Gallus gallus ANKRD28 (Ankyrin repeat domain 28)

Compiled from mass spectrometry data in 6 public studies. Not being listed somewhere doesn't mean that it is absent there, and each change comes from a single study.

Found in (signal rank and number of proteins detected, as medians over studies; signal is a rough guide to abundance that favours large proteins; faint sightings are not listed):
midbrain | rank 2700 of 5800 (1 study)
brain | rank 2900 of 6300 (1 study)
DT40 cells | rank 2800 of 5100 (2 studies, 2000 to 3600)
bursa of Fabricius (Gallus gallus with Reticuloendotheliosis virus) | rank 3500 of 5600 (1 study)
chondrogenic micromass culture | rank 3600 of 5900 (1 study)